xylR (Xylose operon regulatory protein), Escherichia coli

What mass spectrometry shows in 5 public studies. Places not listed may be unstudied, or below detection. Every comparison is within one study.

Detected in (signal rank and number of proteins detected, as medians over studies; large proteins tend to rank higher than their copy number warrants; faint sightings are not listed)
cultured cells [rank 1400 of 2200 (3 studies, 980 to 1800)]

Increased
hfq deletion vs wild type — Escherichia coli K-12 MG1655 cells grown in Gutnick minimal medium and nitrogen-starved for 24 h — 2.2x (n=3)

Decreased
nitroxoline-resistant mutant M1 vs wild type — Escherichia coli ATCC 25922 grown to early stationary phase in Mueller-Hinton broth — 1.5x (n=4)
nitroxoline-resistant mutant M7 vs wild type — Escherichia coli ATCC 25922 grown to early stationary phase in Mueller-Hinton broth — 1.6x (n=4)